ZNF200 Zinc finger protein 200, Homo sapiens

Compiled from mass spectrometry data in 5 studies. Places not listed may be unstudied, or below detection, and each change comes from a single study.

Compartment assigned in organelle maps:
nucleus — NCI-H1975 cells, NCI-H2009 cells

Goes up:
elesclomol with CuCl2 vs vehicle (DMSO), in human HT-1080 fibrosarcoma cells: 1.4× (n=3)
day 17 of differentiation vs day 0, in human induced pluripotent stem cells differentiated into keratinocytes in culture: 12× (n=5)
IFN-γ (24 h) vs no IFN-γ, both with negative control siRNA, in human NCI-H1944 lung adenocarcinoma cells: 1.6× (n=3)
IFN-γ (48 h) vs no IFN-γ, both with negative control siRNA, in human NCI-H1944 lung adenocarcinoma cells: 1.3× (n=3)

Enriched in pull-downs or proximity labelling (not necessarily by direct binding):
EZH2 ProtA-TurboID vs IgG control, after DMSO, in human NCI-H69 small cell lung cancer cells: 2.6× (n=3)
TurboID-Δ133p53β pull-down vs TurboID alone, in streptavidin pull-downs from human U2OS Flp-In T-REx cells expressing TurboID fusions, induced with tetracycline for 24 h: quantified only in Δ133p53β (n=3)